TG 18:0_18:2_18:3

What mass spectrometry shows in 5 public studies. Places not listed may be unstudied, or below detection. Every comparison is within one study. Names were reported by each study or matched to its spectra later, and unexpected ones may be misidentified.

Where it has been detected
  jejunum lumen (Homo sapiens): 1 study
  feces (Mus musculus): 1 study
  blood plasma (Mus musculus): 1 study
  blood serum (Mus musculus): 1 study
  blood serum (Mus musculus with Toxoplasma gondii): 1 study
  fruit (Solanum lycopersicum): 1 study